# Glycine max LOC100787994 S-adenosylmethionine synthase

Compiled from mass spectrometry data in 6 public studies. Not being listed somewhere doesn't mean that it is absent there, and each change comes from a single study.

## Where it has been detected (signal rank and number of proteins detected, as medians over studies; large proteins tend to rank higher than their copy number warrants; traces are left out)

- radicle  #21 of 3100 (1 study)
- root  #65 of 5500 (1 study)
- leaf  #220 of 1800 (4 studies, 53 to 530)
- leaf (Glycine max with Tetranychus urticae)  #360 of 840 (1 study)

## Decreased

- low phosphate vs high phosphate, in first trifoliate leaves of soybean (Williams 82) seedlings grown hydroponically: 2.1× (n=3)